# Proteome of activated mouse splenic CD4+ T-cell blasts (1 to 196 of 4132)

Splenic CD4+ T cells from C57BL/6 mice were activated with anti-CD3/CD28 antibodies for six days to generate proliferating T-cell blasts, which were then lysed whole. This lysate is the parental reference for vesicles released by the same cells.

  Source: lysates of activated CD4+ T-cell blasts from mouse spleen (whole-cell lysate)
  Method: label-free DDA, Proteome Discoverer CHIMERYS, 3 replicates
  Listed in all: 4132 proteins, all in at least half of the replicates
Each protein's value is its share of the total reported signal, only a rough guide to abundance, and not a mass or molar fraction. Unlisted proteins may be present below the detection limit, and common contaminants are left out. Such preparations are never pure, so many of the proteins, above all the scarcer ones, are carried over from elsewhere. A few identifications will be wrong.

| gene | accession | protein name | abundance (%) | annotated in |
| --- | --- | --- | --- | --- |
| Actb | P60710 | Actin, cytoplasmic 1 | 4.5 | cytoplasm and cytoskeleton |
| Hist1h2af | Q8CGP5 | Histone H2A type 1-F | 2.7 | nucleus and chromosome |
| H4c1 | P62806 | Histone H4 | 2.6 | nucleus and chromosome |
| H3c1 | P68433 | Histone H3.1 | 2.6 | nucleus and chromosome |
| H2bc9 | Q64478 | Histone H2B type 1-H | 2.3 | nucleus and chromosome |
| Vim | P20152 | Vimentin | 2 | cytoplasm and cytoskeleton |
| Eef1a1 | P10126 | Elongation factor 1-alpha 1 | 1.9 | cytoplasm and nucleus |
| Hsp90ab1 | P11499 | Heat shock protein HSP 90-beta | 1.2 | cytoplasm and melanosome |
| Cltc | Q68FD5 | Clathrin heavy chain 1 | 1.2 | cytoplasmic vesicle membrane and membrane |
| H1-2 | P15864 | Histone H1.2 | 1.1 | nucleus and chromosome |
| Pkm | P52480 | Pyruvate kinase PKM | 1.1 | cytoplasm and nucleus |
| Eno1 | P17182 | Alpha-enolase | 0.99 | cytoplasm and cell membrane |
| Flna | Q8BTM8 | Filamin-A | 0.95 | cytoplasm and cell cortex |
| Eef2 | P58252 | Elongation factor 2 | 0.93 | cytoplasm and nucleus |
| Hspa8 | P63017 | Heat shock cognate 71 kDa protein | 0.92 | cytoplasm and melanosome |
| Tubb5 | P99024 | Tubulin beta-5 chain | 0.83 | cytoplasm and cytoskeleton |
| Gapdh | P16858 | Glyceraldehyde-3-phosphate dehydrogenase | 0.79 | cytoplasm and cytosol |
| Myh9 | Q8VDD5 | Myosin-9 | 0.79 | cytoplasm and cytoskeleton |
| Tuba1c | P68373 | Tubulin alpha-1C chain | 0.76 | cytoplasm and cytoskeleton |
| Ldha | P06151 | L-lactate dehydrogenase A chain | 0.69 | cytoplasm |
| Ppia | P17742 | Peptidyl-prolyl cis-trans isomerase A | 0.67 | cytoplasm and secreted |
| Ncl | P09405 | Nucleolin | 0.65 | nucleus and nucleolus |
| Pgk1 | P09411 | Phosphoglycerate kinase 1 | 0.63 | cytoplasm and cytosol |
| Coro1a | O89053 | Coronin-1A | 0.59 | cytoplasm and cytoskeleton |
| Lcp1 | Q61233 | Plastin-2 | 0.56 | cytoplasm and cytoskeleton |
| Aldoa | P05064 | Fructose-bisphosphate aldolase A | 0.45 | cytoplasm and myofibril |
| Pfn1 | P62962 | Profilin-1 | 0.44 | cytoplasm and cytoskeleton |
| Hnrnpa2b1 | O88569 | Heterogeneous nuclear ribonucleoproteins A2/B1 | 0.44 | nucleus and nucleoplasm |
| Tkt | P40142 | Transketolase | 0.42 |  |
| Eif3a | P23116 | Eukaryotic translation initiation factor 3 subunit A | 0.4 | cytoplasm and cytoskeleton |
| Anxa6 | P14824 | Annexin A6 | 0.37 | cytoplasm and melanosome |
| Cfl1 | P18760 | Cofilin-1 | 0.37 | nucleus and cytoplasm |
| Pak2 | Q8CIN4 | Serine/threonine-protein kinase PAK 2 | 0.35 | cytoplasm and nucleus |
| Rps3 | P62908 | Small ribosomal subunit protein uS3 | 0.35 | cytoplasm and nucleus |
| Slc25a5 | P51881 | ADP/ATP translocase 2 | 0.35 | mitochondrion and membrane |
| Hnrnpa3 | Q8BG05 | Heterogeneous nuclear ribonucleoprotein A3 | 0.34 | nucleus |
| Ywhae | P62259 | 14-3-3 protein epsilon | 0.33 | nucleus and cytoplasm |
| Hnrnpu | Q8VEK3 | Heterogeneous nuclear ribonucleoprotein U | 0.33 | nucleus and chromosome |
| Eif4a1 | P60843 | Eukaryotic initiation factor 4A-I | 0.32 | cytoplasm and perinuclear region |
| Ddx5 | Q61656 | Probable ATP-dependent RNA helicase DDX5 | 0.32 | nucleus and nucleolus |
| Hspd1 | P63038 | 60 kDa heat shock protein, mitochondrial | 0.31 | mitochondrion |
| Atp5f1b | P56480 | ATP synthase F(1) complex catalytic subunit beta, mitochondrial | 0.31 | mitochondrion |
| Hsp90aa1 | P07901 | Heat shock protein HSP 90-alpha | 0.31 | nucleus and cytoplasm |
| Atp5f1a | Q03265 | ATP synthase F(1) complex subunit alpha, mitochondrial | 0.3 | mitochondrion and cell membrane |
| Msn | P26041 | Moesin | 0.3 | cell membrane and cytoplasm |
| Npm1 | Q61937 | Nucleophosmin | 0.29 | nucleus and nucleolus |
| Rps9 | Q6ZWN5 | Small ribosomal subunit protein uS4 | 0.29 | cytoplasm and nucleus |
| Gpd2 | Q64521 | Glycerol-3-phosphate dehydrogenase, mitochondrial | 0.29 | mitochondrion |
| Ywhaz | P63101 | 14-3-3 protein zeta/delta | 0.27 | cytoplasm and melanosome |
| Fasn | P19096 | Fatty acid synthase | 0.27 | cytoplasm and melanosome |
| Rps4x | P62702 | Small ribosomal subunit protein eS4 | 0.26 | cytoplasm and nucleus |
| H1-5 | P43276 | Histone H1.5 | 0.26 | nucleus and chromosome |
| Rpsa | P14206 | Small ribosomal subunit protein uS2 | 0.25 | cell membrane and cytoplasm |
| Rps2 | P25444 | Small ribosomal subunit protein uS5 | 0.25 | cytoplasm and nucleus |
| Nme2 | Q01768 | Nucleoside diphosphate kinase B | 0.25 | cytoplasm and cell projection |
| Rps3a | P97351 | Small ribosomal subunit protein eS1 | 0.25 | cytoplasm and nucleus |
| Rpl4 | Q9D8E6 | Large ribosomal subunit protein uL4 | 0.24 | cytoplasm |
| Rack1 | P68040 | Small ribosomal subunit protein RACK1 | 0.24 | cell membrane and cytoplasm |
| Pdia3 | P27773 | Protein disulfide-isomerase A3 | 0.24 | endoplasmic reticulum and melanosome |
| Vcp | Q01853 | Transitional endoplasmic reticulum ATPase | 0.24 | cytoplasm and cytosol |
| Sh3gl1 | Q62419 | Endophilin-A2 | 0.23 | cytoplasm and early endosome membrane |
| Rplp0 | P14869 | Large ribosomal subunit protein uL10 | 0.22 | nucleus and cytoplasm |
| Rpl7 | P14148 | Large ribosomal subunit protein uL30 | 0.22 | cytoplasm |
| Rpl6 | P47911 | Large ribosomal subunit protein eL6 | 0.21 | cytoplasm and cytosol |
| Rpl7a | P12970 | Large ribosomal subunit protein eL8 | 0.21 | cytoplasm |
| Hsp90b1 | P08113 | Endoplasmin | 0.21 | endoplasmic reticulum and sarcoplasmic reticulum lumen |
| Hnrnpk | P61979 | Heterogeneous nuclear ribonucleoprotein K | 0.2 | cytoplasm and nucleus |
| Ran | P62827 | GTP-binding nuclear protein Ran | 0.2 | nucleus and cytoplasm |
| Eef1g | Q9D8N0 | Elongation factor 1-gamma | 0.2 |  |
| Prdx1 | P35700 | Peroxiredoxin-1 | 0.19 | cytoplasm |
| Rps27a | P62983 | Ubiquitin-ribosomal protein eS31 fusion protein | 0.19 | cytoplasm and nucleus |
| Tpi1 | P17751 | Triosephosphate isomerase | 0.19 | cytoplasm |
| Ptprc | P06800 | Receptor-type tyrosine-protein phosphatase C | 0.19 | cell membrane and membrane raft |
| Rps18 | P62270 | Small ribosomal subunit protein uS13 | 0.19 | cytoplasm |
| Rpl3 | P27659 | Large ribosomal subunit protein uL3 | 0.19 | nucleus and nucleolus |
| Mdh2 | P08249 | Malate dehydrogenase, mitochondrial | 0.18 | mitochondrion |
| Cct3 | P80318 | T-complex protein 1 subunit gamma | 0.18 | cytoplasm |
| Uba1 | Q02053 | Ubiquitin-like modifier-activating enzyme 1 | 0.18 | cytoplasm and mitochondrion |
| Lmnb1 | P14733 | Lamin-B1 | 0.18 | nucleus |
| Rtn3 | Q9ES97 | Reticulon-3 | 0.18 | endoplasmic reticulum and Golgi |
| Cct8 | P42932 | T-complex protein 1 subunit theta | 0.17 | cytoplasm and cytoskeleton |
| Ddx21 | Q9JIK5 | Nucleolar RNA helicase 2 | 0.17 | nucleus and nucleolus |
| Pygl | Q9ET01 | Glycogen phosphorylase, liver form | 0.17 | cytoplasm and cytosol |
| Hspa5 | P20029 | Endoplasmic reticulum chaperone BiP | 0.17 | endoplasmic reticulum and melanosome |
| Rps10 | P63325 | Small ribosomal subunit protein eS10 | 0.17 | cytoplasm and nucleus |
| Ahcy | P50247 | Adenosylhomocysteinase | 0.17 | cytoplasm and melanosome |
| Pabpc1 | P29341 | Polyadenylate-binding protein 1 | 0.16 | cytoplasm and stress granule |
| Cap1 | P40124 | Adenylyl cyclase-associated protein 1 | 0.16 | cell membrane |
| Actn4 | P57780 | Alpha-actinin-4 | 0.16 | nucleus and cytoplasm |
| Rps11 | P62281 | Small ribosomal subunit protein uS17 | 0.16 | cytoplasm and nucleus |
| Eif5a | P63242 | Eukaryotic translation initiation factor 5A-1 | 0.16 | cytoplasm and nucleus |
| Rpl9 | P51410 | Large ribosomal subunit protein uL6 | 0.16 | cytoplasm |
| Rps8 | P62242 | Small ribosomal subunit protein eS8 | 0.16 | cytoplasm and membrane |
| Gpi | P06745 | Glucose-6-phosphate isomerase | 0.16 | cytoplasm and secreted |
| Phgdh | Q61753 | D-3-phosphoglycerate dehydrogenase | 0.16 |  |
| Arhgdib | Q61599 | Rho GDP-dissociation inhibitor 2 | 0.16 | cytoplasm and cytosol |
| Tln1 | P26039 | Talin-1 | 0.15 | cell projection and ruffle membrane |
| Mybbp1a | Q7TPV4 | Myb-binding protein 1A | 0.15 | nucleus and nucleolus |
| Gimap4 | Q99JY3 | GTPase IMAP family member 4 | 0.15 | cytoplasm and cytosol |
| Top2a | Q01320 | DNA topoisomerase 2-alpha | 0.15 | cytoplasm and nucleus |
| Rps16 | P14131 | Small ribosomal subunit protein uS9 | 0.15 | cytoplasm and nucleus |
| Hnrnpm | Q9D0E1 | Heterogeneous nuclear ribonucleoprotein M | 0.15 | nucleus |
| Cct4 | P80315 | T-complex protein 1 subunit delta | 0.15 | cytoplasm and melanosome |
| Hmgb2 | P30681 | High mobility group protein B2 | 0.15 | nucleus and chromosome |
| Rpl12 | P35979 | Large ribosomal subunit protein uL11 | 0.15 | cytoplasm |
| Rpl8 | P62918 | Large ribosomal subunit protein uL2 | 0.15 | cytoplasm |
| Pcna | P17918 | Proliferating cell nuclear antigen | 0.14 | nucleus |
| Arhgdia | Q99PT1 | Rho GDP-dissociation inhibitor 1 | 0.14 | cytoplasm |
| Mcm3 | P25206 | DNA replication licensing factor MCM3 | 0.14 | nucleus and chromosome |
| Rps13 | P62301 | Small ribosomal subunit protein uS15 | 0.14 | cytoplasm and nucleus |
| Syncrip | Q7TMK9 | Heterogeneous nuclear ribonucleoprotein Q | 0.14 | nucleus and nucleoplasm |
| Pa2g4 | P50580 | Proliferation-associated protein 2G4 | 0.14 | cytoplasm and nucleus |
| Rpl10a | P53026 | Large ribosomal subunit protein uL1 | 0.13 | cytoplasm |
| Tcp1 | P11983 | T-complex protein 1 subunit alpha | 0.13 | cytoplasm and cytosol |
| Macroh2a1 | Q9QZQ8 | Core histone macro-H2A.1 | 0.13 | nucleus and chromosome |
| Cct6a | P80317 | T-complex protein 1 subunit zeta | 0.13 | cytoplasm |
| Rps7 | P62082 | Small ribosomal subunit protein eS7 | 0.13 | cytoplasm and cytoskeleton |
| Rpl26 | P61255 | Large ribosomal subunit protein uL24 | 0.13 | cytoplasm |
| Cct2 | P80314 | T-complex protein 1 subunit beta | 0.13 | cytoplasm |
| Iqgap1 | Q9JKF1 | Ras GTPase-activating-like protein IQGAP1 | 0.13 | cell membrane and nucleus |
| Ddx39a | Q8VDW0 | ATP-dependent RNA helicase DDX39A | 0.13 | nucleus and cytoplasm |
| Dpysl2 | O08553 | Dihydropyrimidinase-related protein 2 | 0.13 | cytoplasm and cytosol |
| Actr3 | Q99JY9 | Actin-related protein 3 | 0.13 | cytoplasm and cytoskeleton |
| Mcm6 | P97311 | DNA replication licensing factor MCM6 | 0.12 | nucleus and chromosome |
| Ddx3x | Q62167 | ATP-dependent RNA helicase DDX3X | 0.12 | cell membrane and nucleus |
| Cct7 | P80313 | T-complex protein 1 subunit eta | 0.12 | cytoplasm |
| Pgam1 | Q9DBJ1 | Phosphoglycerate mutase 1 | 0.12 |  |
| Mcm7 | Q61881 | DNA replication licensing factor MCM7 | 0.12 | nucleus and chromosome |
| Mki67 | E9PVX6 | Proliferation marker protein Ki-67 | 0.12 | chromosome and nucleus |
| Rps5 | P97461 | Small ribosomal subunit protein uS7 | 0.12 | cytoplasm and nucleus |
| Atic | Q9CWJ9 | Bifunctional purine biosynthesis protein ATIC | 0.12 | cytoplasm and cytosol |
| Sfpq | Q8VIJ6 | Splicing factor, proline- and glutamine-rich | 0.12 | nucleus and cytoplasm |
| Hnrnpd | Q60668 | Heterogeneous nuclear ribonucleoprotein D0 | 0.12 | nucleus and cytoplasm |
| Got2 | P05202 | Aspartate aminotransferase, mitochondrial | 0.12 | mitochondrion and cell membrane |
| Ptbp1 | P17225 | Polypyrimidine tract-binding protein 1 | 0.12 | nucleus |
| Calr | P14211 | Calreticulin | 0.11 | endoplasmic reticulum and cytoplasm |
| Mcm2 | P97310 | DNA replication licensing factor MCM2 | 0.11 | nucleus and chromosome |
| Hspa9 | P38647 | Stress-70 protein, mitochondrial | 0.11 | mitochondrion and nucleus |
| Mcm5 | P49718 | DNA replication licensing factor MCM5 | 0.11 | nucleus and chromosome |
| Arpc2 | Q9CVB6 | Actin-related protein 2/3 complex subunit 2 | 0.11 | cytoplasm and cytoskeleton |
| Top2b | Q64511 | DNA topoisomerase 2-beta | 0.11 | nucleus and nucleolus |
| Gdi2 | Q61598 | Rab GDP dissociation inhibitor beta | 0.11 | cytoplasm and membrane |
| Rpl11 | Q9CXW4 | Large ribosomal subunit protein uL5 | 0.11 | nucleus and nucleolus |
| Shmt2 | Q9CZN7 | Serine hydroxymethyltransferase, mitochondrial | 0.11 | mitochondrion and cytoplasm |
| Plec | Q9QXS1 | Plectin | 0.11 | cytoplasm and cytoskeleton |
| H1-4 | P43274 | Histone H1.4 | 0.11 | nucleus and chromosome |
| Lgals1 | P16045 | Galectin-1 | 0.11 | secreted and extracellular space |
| Rpl23a | P62751 | Large ribosomal subunit protein uL23 | 0.11 | cytoplasm and nucleus |
| Erap1 | Q9EQH2 | Endoplasmic reticulum aminopeptidase 1 | 0.11 | endoplasmic reticulum |
| Gzmb | P04187 | Granzyme B(G,H) | 0.11 | secreted and cytolytic granule |
| Dbnl | Q62418 | Drebrin-like protein | 0.11 | cytoplasm and cytoskeleton |
| Rpl13 | P47963 | Large ribosomal subunit protein eL13 | 0.11 | cytoplasm |
| Snd1 | Q78PY7 | Staphylococcal nuclease domain-containing protein 1 | 0.11 | cytoplasm and nucleus |
| Rps19 | Q9CZX8 | Small ribosomal subunit protein eS19 | 0.11 | cytoplasm and nucleus |
| Cad | B2RQC6 | Multifunctional protein CAD | 0.11 | cytoplasm and nucleus |
| Dnmt1 | P13864 | DNA (cytosine-5)-methyltransferase 1 | 0.11 | nucleus and cytoplasm |
| Atp1a1 | Q8VDN2 | Sodium/potassium-transporting ATPase subunit alpha-1 | 0.1 | cell membrane and basolateral cell membrane |
| Rpl13a | P19253 | Large ribosomal subunit protein uL13 | 0.1 | cytoplasm |
| Anxa2 | P07356 | Annexin A2 | 0.1 | secreted and extracellular space |
| Eef1d | P57776 | Elongation factor 1-delta | 0.1 | nucleus |
| Set | Q9EQU5 | Protein SET | 0.1 | cytoplasm and cytosol |
| Aco2 | Q99KI0 | Aconitate hydratase, mitochondrial | 0.1 | mitochondrion |
| Ass1 | P16460 | Argininosuccinate synthase | 0.1 | cytoplasm and cytosol |
| P4hb | P09103 | Protein disulfide-isomerase | 0.1 | endoplasmic reticulum and melanosome |
| Rpl10 | Q6ZWV3 | Large ribosomal subunit protein uL16 | 0.1 | cytoplasm |
| Canx | P35564 | Calnexin | 0.1 | endoplasmic reticulum and mitochondrion |
| Hnrnpa1 | P49312 | Heterogeneous nuclear ribonucleoprotein A1 | 0.099 | nucleus and cytoplasm |
| Hmgb1 | P63158 | High mobility group protein B1 | 0.099 | nucleus and cytoplasm |
| Rpl18a | P62717 | Large ribosomal subunit protein eL20 | 0.099 | cytoplasm |
| Dhx9 | O70133 | ATP-dependent RNA helicase A | 0.099 | nucleus and nucleoplasm |
| Esyt1 | Q3U7R1 | Extended synaptotagmin-1 | 0.098 | endoplasmic reticulum and cell membrane |
| Tpm3 | P21107 | Tropomyosin alpha-3 chain | 0.098 | cytoplasm and cytoskeleton |
| Snrnp200 | Q6P4T2 | U5 small nuclear ribonucleoprotein 200 kDa helicase | 0.097 | nucleus |
| Rpl14 | Q9CR57 | Large ribosomal subunit protein eL14 | 0.097 | cytoplasm |
| Hspa4 | Q61316 | Heat shock 70 kDa protein 4 | 0.096 | cytoplasm |
| Hnrnpl | Q8R081 | Heterogeneous nuclear ribonucleoprotein L | 0.096 | nucleus and nucleoplasm |
| Anp32a | O35381 | Acidic leucine-rich nuclear phosphoprotein 32 family member A | 0.095 | nucleus and cytoplasm |
| Rpl18 | P35980 | Large ribosomal subunit protein eL18 | 0.095 | cytoplasm and cytosol |
| Clic1 | Q9Z1Q5 | Chloride intracellular channel protein 1 | 0.095 | nucleus and cytoplasm |
| Cct5 | P80316 | T-complex protein 1 subunit epsilon | 0.095 | cytoplasm and cytoskeleton |
| Myl6 | Q60605 | Myosin light polypeptide 6 | 0.094 |  |
| Vars1 | Q9Z1Q9 | Valine--tRNA ligase | 0.093 |  |
| Hnrnpf | Q9Z2X1 | Heterogeneous nuclear ribonucleoprotein F | 0.093 | nucleus and nucleoplasm |
| Rps17 | P63276 | Small ribosomal subunit protein eS17 | 0.091 | cytoplasm and nucleus |
| Rpl17 | Q9CPR4 | Large ribosomal subunit protein uL22 | 0.091 | cytoplasm |
| Stip1 | Q60864 | Stress-induced-phosphoprotein 1 | 0.091 | cytoplasm and nucleus |
| Rpl27 | P61358 | Large ribosomal subunit protein eL27 | 0.091 | cytoplasm and cytosol |
| Dars1 | Q922B2 | Aspartate--tRNA ligase, cytoplasmic | 0.09 | cytoplasm |
| Nme1 | P15532 | Nucleoside diphosphate kinase A | 0.09 | cytoplasm and nucleus |
| Impdh2 | P24547 | Inosine-5'-monophosphate dehydrogenase 2 | 0.09 | cytoplasm and nucleus |
| Hnrnpc | Q9Z204 | Heterogeneous nuclear ribonucleoproteins C1/C2 | 0.09 | nucleus |
| Samhd1 | Q60710 | Deoxynucleoside triphosphate triphosphohydrolase SAMHD1 | 0.09 | nucleus and chromosome |
| Hnrnph1 | O35737 | Heterogeneous nuclear ribonucleoprotein H | 0.09 | nucleus and nucleoplasm |
| Rps6 | P62754 | Small ribosomal subunit protein eS6 | 0.089 | cytoplasm and nucleus |
| Rpl5 | P47962 | Large ribosomal subunit protein uL18 | 0.089 | cytoplasm and nucleus |
| Fbl | P35550 | rRNA 2'-O-methyltransferase fibrillarin | 0.089 | nucleus and nucleolus |

Cytoskeletal actin, core histones, vimentin, translation factors and glycolytic enzymes dominate, as expected for rapidly dividing lymphoblasts. Leukocyte-restricted cytoskeletal proteins such as coronin-1A and plastin-2 also rank high.